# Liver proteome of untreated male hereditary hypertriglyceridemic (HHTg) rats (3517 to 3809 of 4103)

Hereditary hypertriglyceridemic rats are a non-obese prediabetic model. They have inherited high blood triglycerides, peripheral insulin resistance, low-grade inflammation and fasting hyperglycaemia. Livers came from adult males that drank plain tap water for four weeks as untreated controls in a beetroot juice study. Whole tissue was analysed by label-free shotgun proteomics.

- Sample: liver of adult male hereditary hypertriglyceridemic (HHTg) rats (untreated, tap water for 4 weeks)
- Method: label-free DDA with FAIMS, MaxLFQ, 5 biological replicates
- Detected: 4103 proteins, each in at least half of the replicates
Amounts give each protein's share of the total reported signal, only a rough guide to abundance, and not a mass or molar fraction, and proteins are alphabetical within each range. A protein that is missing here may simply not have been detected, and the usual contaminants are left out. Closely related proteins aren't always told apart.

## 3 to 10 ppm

| gene name | name |
| --- | --- |
| A0A0G2JTL6 |  |
| A0A0G2JUM8 |  |
| A0A0G2K1E1 |  |
| A0A0G2K1M7 |  |
| A0A0G2K7X7 |  |
| A0A0G2K9G3 |  |
| Aamp | Angio-associated, migratory cell protein |
| Abca1 | ATP binding cassette subfamily A member 1 |
| Abcb8 | Mitochondrial potassium channel ATP-binding subunit |
| Abhd2 | Monoacylglycerol lipase ABHD2 |
| Abhd4 | (Lyso)-N-acylphosphatidylethanolamine lipase |
| Ablim1 | Actin-binding LIM protein 1 |
| Adprh | ADP-ribosylhydrolase ARH1 |
| Aktip | AKT-interacting protein |
| Alas1 | 5-aminolevulinate synthase, non-specific, mitochondrial |
| Albfm1 | Albumin superfamily member 1 |
| Alg11 | GDP-Man:Man(3)GlcNAc(2)-PP-Dol alpha-1,2-mannosyltransferase |
| Alkbh3 | Alpha-ketoglutarate-dependent dioxygenase alkB homolog 3 |
| Alkbh5 | RNA demethylase ALKBH5 |
| Als2 | Alsin |
| Ankrd27 | Ankyrin repeat domain-containing protein 27 |
| Antkmt | Adenine nucleotide translocase lysine methyltransferase |
| Apip | Methylthioribulose-1-phosphate dehydratase |
| Apol9a | Apolipoprotein L 9a |
| Apom | Apolipoprotein M |
| Arhgap12 | Rho GTPase-activating protein 12 |
| Arhgap29 | Rho GTPase-activating protein 29 |
| Arhgap5 | Rho GTPase-activating protein 5 |
| Arhgef10l | Rho guanine nucleotide exchange factor 10-like protein |
| Armt1 | Damage-control phosphatase ARMT1 |
| Arrb1 | Beta-arrestin-1 |
| Ascc1 | Activating signal cointegrator 1 complex subunit 1 |
| Ascc2 | Activating signal cointegrator 1 complex subunit 2 |
| Atp6v0a1 | V-type proton ATPase 116 kDa subunit a 1 |
| Atp6v1f | V-type proton ATPase subunit F |
| Atp7b | Copper-transporting ATPase 2 |
| Aven |  |
| Basp1 | Brain acid soluble protein 1 |
| Bcap29 | B-cell receptor-associated protein |
| Becn1 | Beclin-1 |
| Bloc1s6 | Biogenesis of lysosome-related organelles complex 1 subunit 6 |
| Bpnt2 | Golgi-resident adenosine 3',5'-bisphosphate 3'-phosphatase |
| Brd2 | Bromodomain-containing protein 2 |
| Brd3 | Bromodomain containing 3 |
| Bsdc1 | BSD domain containing 1 |
| C10h17orf75 | Similar to human chromosome 17 open reading frame 75 |
| C4bpa | C4b-binding protein alpha chain |
| Cbx5 | Cbx5 protein |
| Ccdc124 | Coiled-coil domain containing 124 |
| Cdc16 | CDC16 cell division cycle 16 homolog (S. cerevisiae) |
| Cdkn2aip | CDKN2A-interacting protein |
| Cert1 | Ceramide transfer protein |
| Chmp6 | Charged multivesicular body protein 6 |
| Ciao2b | Cytosolic iron-sulfur assembly component 2B |
| Ckap5 | Cytoskeleton-associated protein 5 |
| Clcc1 | Chloride channel CLIC-like protein 1 |
| Clic2 | Chloride intracellular channel protein 2 |
| Cma1 | Chymase |
| Cnot9 | CCR4-NOT transcription complex subunit 9 |
| Cog1 |  |
| Cog4 | Conserved oligomeric Golgi complex subunit 4 |
| Cog5 | Conserved oligomeric Golgi complex subunit 5 |
| Cpa3 | Mast cell carboxypeptidase A |
| Cpd | Carboxypeptidase D |
| Cpsf1 | Cleavage and polyadenylation specificity factor subunit 1 |
| Cryzl1 | Crystallin zeta like 1 |
| Ctif | Cap binding complex dependent translation initiation factor |
| Cyb5r1 | NADH-cytochrome b5 reductase 1 |
| Cybb | NADPH oxidase 2 |
| Cyp4v2 | Cytochrome P450 4V2 |
| Dab2 | Disabled homolog 2 |
| Ddx42 | ATP-dependent RNA helicase DDX42 |
| Dennd4c | DENN domain containing 4C |
| Dhx58 | RNA helicase |
| Diablo | Diablo IAP-binding mitochondrial protein |
| Dmac2l | ATP synthase subunit s, mitochondrial |
| Dnajb12 | DnaJ (Hsp40) homolog, subfamily B, member 12 |
| Dnajc1 | DnaJ homolog subfamily C member 1 |
| Dnajc10 | DnaJ homolog subfamily C member 10 |
| Dnajc2 | DnaJ homolog subfamily C member 2 |
| Dnajc7 | DnaJ homolog subfamily C member 7 |
| Dnm3 | Dynamin-3 |
| Dock5 | Dedicator of cytokinesis 5 |
| Dolpp1 | Dolichyldiphosphatase |
| Dop1b | DOP1 leucine zipper like protein B |
| Eif1a | Eukaryotic translation initiation factor 1A |
| Eipr1 | EARP and GARP complex-interacting protein 1 |
| Eloa | Elongin-A |
| Elp2 | Elongator complex protein 2 |
| Elp3 | Elongator complex protein 3 |
| Emd | Emerin |
| Enpp4 | bis(5'-adenosyl)-triphosphatase |
| Exoc8 | Exocyst complex component 8 |
| Fam210b |  |
| Fam49a |  |
| Fas | Tumor necrosis factor receptor superfamily member 6 |
| Fbn1 | Fibrillin-1 |
| Flot2 | Flotillin-2 |
| Fmo4 | Dimethylaniline monooxygenase [N-oxide-forming] 4 |
| Foxred1 | FAD-dependent oxidoreductase domain-containing protein 1 |
| Fryl | FRY like transcription coactivator |
| Ftsj1 | Putative tRNA (cytidine(32)/guanosine(34)-2-O)-methyltransferase |
| Fundc2 | FUN14 domain-containing protein 2 |
| Gbp7 | Guanylate binding protein 7 |
| Gcc1 | GRIP and coiled-coil domain-containing protein 1 |
| Gdpd1 | Lysophospholipase D GDPD1 |
| Gfap | Glial fibrillary acidic protein |
| Gfm2 | Ribosome-releasing factor 2, mitochondrial |
| Git1 | ARF GTPase-activating protein GIT1 |
| Gna13 | Guanine nucleotide-binding protein subunit alpha-13 |
| Gnaq | Guanine nucleotide-binding protein G(q) subunit alpha |
| Gnl3 | Guanine nucleotide-binding protein-like 3 |
| Gprin3 |  |
| Grb7 | Growth factor receptor-bound protein 7 |
| Gtpbp1 | GTP-binding protein 1 |
| Gtpbp4 | GTP-binding protein 4 |
| Gys1 | Glycogen [starch] synthase, muscle |
| H1-1 | Histone H1.1 |
| Hars2 | histidine--tRNA ligase |
| Hcfc1 | Host cell factor 1 |
| Hexim1 | Protein HEXIM1 |
| Hk3 | Hexokinase-3 |
| Hmgb2 | High mobility group protein B2 |
| Hnrnph3 | Heterogeneous nuclear ribonucleoprotein H3 |
| Hspa14 | Heat shock 70 kDa protein 14 |
| Ik | Protein Red |
| Inpp5k | Inositol polyphosphate 5-phosphatase K |
| Iqsec1 | IQ motif and SEC7 domain-containing protein 1 |
| Itch | E3 ubiquitin-protein ligase |
| Itgav | Integrin alpha-V |
| Itpr1 | Inositol 1,4,5-trisphosphate-gated calcium channel ITPR1 |
| Jak1 | Tyrosine-protein kinase |
| Klhl25 | Kelch-like protein 25 |
| Larp7 | La-related protein 7 |
| Lbr | Delta(14)-sterol reductase LBR |
| Lims1 | LIM and senescent cell antigen-like-containing domain protein |
| Luc7l |  |
| Lztfl1 | Leucine zipper transcription factor-like protein 1 |
| M0R9U2 |  |
| Map3k20 | Mitogen-activated protein kinase kinase kinase 20 |
| Mapre3 | Microtubule-associated protein RP/EB family member 3 |
| Me2 | Malic enzyme |
| Mff | Mitochondrial fission factor |
| Mgat2 | Alpha-1,6-mannosyl-glycoprotein 2-beta-N-acetylglucosaminyltransferase |
| Mgmt | Methylated-DNA--protein-cysteine methyltransferase |
| Mib1 | E3 ubiquitin-protein ligase MIB1 |
| Mlst8 | Target of rapamycin complex subunit LST8 |
| Mlxipl | Carbohydrate-responsive element-binding protein |
| Mnda | Interferon activated gene 204 |
| Mocs2 | Molybdopterin synthase catalytic subunit |
| Mpdz | Multiple PDZ domain protein |
| Mprip | Myosin phosphatase Rho-interacting protein |
| Mrpl22 | Large ribosomal subunit protein uL22m |
| Mrpl23 | Large ribosomal subunit protein uL23m |
| Mrpl32 | Large ribosomal subunit protein bL32m |
| Mrpl42 | Large ribosomal subunit protein mL42 |
| Mrpl47 |  |
| Mrpl58 | Mitochondrial ribosomal protein L58 |
| Mrps11 | Mitochondrial ribosomal protein S11 |
| Mrps16 | Small ribosomal subunit protein bS16m |
| Mrps26 | Small ribosomal subunit protein mS26 |
| Mrps31 | Small ribosomal subunit protein mS31 |
| Mrps5 | Small ribosomal subunit protein uS5m |
| Mrrf | Ribosome-recycling factor, mitochondrial |
| Mtif2 |  |
| Mtrf1l | Peptide chain release factor 1-like, mitochondrial |
| Mtrr | Methionine synthase reductase |
| Mtss1 | MTSS I-BAR domain containing 1 |
| N4bp2l2 | NEDD4-binding protein 2-like 2 |
| Napsa |  |
| Nars2 | asparagine--tRNA ligase |
| Nck1 | NCK adaptor protein 1 |
| Ndst1 | Bifunctional heparan sulfate N-deacetylase/N-sulfotransferase 1 |
| Ndufaf2 | NADH:ubiquinone oxidoreductase complex assembly factor 2 |
| Ndufaf5 | Arginine-hydroxylase NDUFAF5, mitochondrial |
| Nek7 | Serine/threonine-protein kinase Nek7 |
| Nfu1 | NFU1 iron-sulfur cluster scaffold homolog, mitochondrial |
| Nolc1 | Nucleolar and coiled-body phosphoprotein 1 |
| Nras | GTPase NRas |
| Nt5dc1 | 5'-nucleotidase domain-containing protein 1 |
| Nufip2 | Nuclear FMR1 interacting protein 2 |
| Nup35 | Nucleoporin NUP35 |
| Nup50 | Nuclear pore complex protein Nup50 |
| Oasl | 2'-5'-oligoadenylate synthase-like protein 1 |
| Oga | Protein O-GlcNAcase |
| Ogfr | Opioid growth factor receptor |
| Oma1 | Metalloendopeptidase OMA1, mitochondrial |
| Osbpl8 | Oxysterol-binding protein |
| Osgepl1 | tRNA N6-adenosine threonylcarbamoyltransferase, mitochondrial |
| Oxa1l | OXA1L, mitochondrial inner membrane protein |
| Paf1 | RNA polymerase II-associated factor 1 homolog |
| Palld | Palladin |
| Pan2 | PAN2-PAN3 deadenylation complex catalytic subunit Pan2 |
| Pank1 | pantothenate kinase |
| Pard3 | Partitioning defective 3 homolog |
| Parp12 | Protein mono-ADP-ribosyltransferase PARP12 |
| Pbdc1 | Polysaccharide biosynthesis domain containing 1 |
| Pcmtd1 | Protein-L-isoaspartate O-methyltransferase domain-containing protein 1 |
| Pex11b | Peroxisomal biogenesis factor 11 beta |
| Pex26 |  |
| Phldb2 | Pleckstrin homology-like domain, family B, member 2 |
| Pih1d1 | PIH1 domain-containing protein 1 |
| Pik3r4 | Phosphoinositide 3-kinase regulatory subunit 4 |
| Pip4p1 | Type 1 phosphatidylinositol 4,5-bisphosphate 4-phosphatase |
| Pisd | Phosphatidylserine decarboxylase proenzyme, mitochondrial |
| Plod1 | Procollagen-lysine,2-oxoglutarate 5-dioxygenase 1 |
| Pnkp | Polynucleotide kinase 3'-phosphatase |
| Pnpla7 | Patatin-like phospholipase domain-containing protein 7 |
| Polb | DNA polymerase beta |
| Ppp1r3b | Protein phosphatase 1 regulatory subunit 3B |
| Prorsd1 |  |
| Prpf4 | U4/U6 small nuclear ribonucleoprotein Prp4 |
| Pus7 | Pseudouridylate synthase 7 homolog |
| Rabep1 | Rab GTPase-binding effector protein 1 |
| Rabif | Guanine nucleotide exchange factor MSS4 |
| Rad21 |  |
| Rasal2 | RAS protein activator like 2 |
| Rbm10 | RNA-binding protein 10 |
| Rbm15 | RNA-binding protein 15 |
| Rbm26 | RNA-binding protein 26 |
| Rbm45 | RNA-binding protein 45 |
| Rbms1 | RNA-binding motif, single-stranded-interacting protein 1 |
| Rcc2 | Protein RCC2 |
| Rcn2 | Reticulocalbin-2 |
| Rdh13 | NADP-retinol dehydrogenase |
| Rdh14 | Retinol dehydrogenase 14 |
| RGD1305807 |  |
| Rhbdd1 | Rhomboid-related protein 4 |
| Rhod | Ras homolog family member D |
| Riok3 | Serine/threonine-protein kinase RIO3 |
| Rlc-a | Myosin regulatory light chain RLC-A |
| Rnf5 | E3 ubiquitin-protein ligase RNF5 |
| Rnmt | mRNA cap guanine-N(7) methyltransferase |
| Rock2 | Rho-associated protein kinase 2 |
| Rragc | Ras-related GTP-binding protein |
| Rrm1 | Ribonucleoside-diphosphate reductase |
| Rrm2b | ribonucleoside-diphosphate reductase |
| Sart3 | Spliceosome associated factor 3, U4/U6 recycling protein |
| Serpinb1a | Leukocyte elastase inhibitor A |
| Sgk2 | Serine/threonine-protein kinase Sgk2 |
| Sgsh |  |
| Shc1 | SHC-transforming protein 1 |
| Slc16a10 | Monocarboxylate transporter 10 |
| Slc23a1 | Solute carrier family 23 member 1 |
| Slc3a2 | Amino acid transporter heavy chain SLC3A2 |
| Sltm | SAFB-like transcription modulator |
| Smarce1 | SWI/SNF-related matrix-associated actin-dependent regulator of chromatin subfamily E member 1 |
| Snta1 | Alpha-1-syntrophin |
| Snx4 | Sorting nexin 4 |
| Spast | Spastin |
| Srpk1 | SRSF protein kinase 1 |
| St3gal1 |  |
| Stag2 | Cohesin subunit SA |
| Stx8 | Syntaxin-8 |
| Supv3l1 | ATP-dependent RNA helicase SUPV3L1, mitochondrial |
| Tap2 | Antigen peptide transporter 2 |
| Tapbpl |  |
| Tbc1d13 | TBC1 domain family member 13 |
| Tbc1d9b | TBC1 domain family member 9B |
| Tdrkh | Tudor and KH domain containing |
| Tex2 | Testis expressed 2 |
| Tgfbrap1 | Transforming growth factor, beta receptor associated protein 1 |
| Timm21 | Mitochondrial import inner membrane translocase subunit Tim21 |
| Tm9sf1 | Transmembrane 9 superfamily member 1 |
| Tmcc1 | Transmembrane and coiled-coil domain family 1 |
| Tmem106b | Transmembrane protein 106B |
| Tmem120a | Transmembrane protein 120A |
| Tmem43 | Transmembrane protein 43 |
| Tmlhe | Trimethyllysine dioxygenase, mitochondrial |
| Tpst1 | Protein-tyrosine sulfotransferase 1 |
| Tram1 | Translocating chain-associated membrane protein 1 |
| Tstd1 |  |
| Ttc17 | Tetratricopeptide repeat protein 17 |
| Ttc27 | Tetratricopeptide repeat protein 27 |
| Txndc15 | Thioredoxin domain-containing protein 15 |
| Txndc9 | Thioredoxin domain-containing protein 9 |
| Ube4b | Ubiquitin conjugation factor E4 |
| Ublcp1 | Ubiquitin-like domain-containing CTD phosphatase 1 |
| Ubtf | Nucleolar transcription factor 1 |
| Usp16 | Ubiquitin carboxyl-terminal hydrolase 16 |
| Usp34 | ubiquitinyl hydrolase 1 |
| Vps11 | Vacuolar protein sorting-associated protein 11 homolog |
| Vps36 | Vacuolar protein-sorting-associated protein 36 |
| Vps53 |  |
| Wapl | Wings apart-like protein homolog |
| Wbp11 | WW domain-binding protein 11 |
| Wdfy1 | WD repeat and FYVE domain-containing protein 1 |
| Wnk1 | Serine/threonine-protein kinase WNK1 |
| Yap1 | Transcriptional coactivator YAP1 |
| Yipf6 | Protein YIPF6 |
| Zc3h14 | Zinc finger CCCH domain-containing protein 14 |
| Zc3h18 | Zinc finger CCCH domain-containing protein 18 |
| Zfr | Zinc finger RNA-binding protein |